== SusD homolog (BT_4405), Bacteroides thetaiotaomicron [Q89ZH2] ==

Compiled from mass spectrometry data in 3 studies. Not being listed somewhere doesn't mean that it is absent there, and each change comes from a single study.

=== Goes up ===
egg-white protein vs glucose as sole carbon source [Bacteroides thetaiotaomicron VPI-5482 cultures in minimal medium]: quantified only in Egg white (n=3)
mucin vs glucose as sole carbon source [Bacteroides thetaiotaomicron VPI-5482 cultures in minimal medium]: quantified only in Mucin (n=3)
soy protein vs glucose as sole carbon source [Bacteroides thetaiotaomicron VPI-5482 cultures in minimal medium]: quantified only in Soy protein (n=3)
bamH deletion vs wild type [total membrane fraction of Bacteroides thetaiotaomicron VPI-5482 cultured anaerobically in rich medium]: 2.1x (n=3)

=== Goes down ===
glucose-6-phosphate dehydrogenase (BT1221) deletion vs wild type [outer membrane vesicles from cultures of Bacteroides thetaiotaomicron VPI-5482]: quantified only in wild type (n=5)